DLA88 DLA class I alpha chain in Canis lupus

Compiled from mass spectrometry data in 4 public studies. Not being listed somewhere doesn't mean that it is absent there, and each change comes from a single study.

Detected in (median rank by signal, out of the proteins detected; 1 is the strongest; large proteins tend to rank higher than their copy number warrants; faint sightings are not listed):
- mammary tumor — #120 of 2000 (1 study)
- cerebrospinal fluid — #490 of 1000 (1 study)
- endothelial colony-forming cells — #1500 of 7200 (1 study)

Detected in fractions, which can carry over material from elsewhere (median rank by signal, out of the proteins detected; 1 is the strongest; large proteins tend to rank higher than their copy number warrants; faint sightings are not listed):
- ileum, mucus — #140 of 3100 (1 study)
- duodenum, mucus — #140 of 3300 (1 study)
- jejunum, mucus — #160 of 3500 (1 study)
- distal colon, mucus — #300 of 3600 (1 study)
- cecum, mucus — #270 of 2700 (1 study)
- proximal colon, mucus — #290 of 3200 (1 study)
- cerebrospinal fluid, depleted of abundant proteins — #280 of 1100 (1 study)
- cerebrospinal fluid, extracellular vesicles — #330 of 1300 (1 study)

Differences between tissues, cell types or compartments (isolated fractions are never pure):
- SEC fraction 3 (EV-enriched) vs intact CSF [pooled cerebrospinal fluid from dogs]: 4-fold higher (n=3)
- SEC fraction 3 vs SEC fraction 5 [pooled cerebrospinal fluid from dogs]: 8.9-fold higher (n=3)